ATP5O, Sus scrofa ATP synthase H+-transporting mitochondrial F1 complex O subunit (LOC733678), nuclear gene encoding mitochondrial protein, mRNA. in Sus scrofa

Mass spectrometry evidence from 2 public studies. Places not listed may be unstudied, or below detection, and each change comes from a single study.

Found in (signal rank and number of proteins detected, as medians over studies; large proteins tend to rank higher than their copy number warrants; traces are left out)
  right atrium; rank 47 of 5200 (1 study)
  left atrium; rank 54 of 5200 (1 study)
  right ventricle; rank 56 of 5000 (1 study)
  left ventricle; rank 65 of 5000 (1 study)
  peripheral blood mononuclear cells; rank 470 of 2800 (1 study)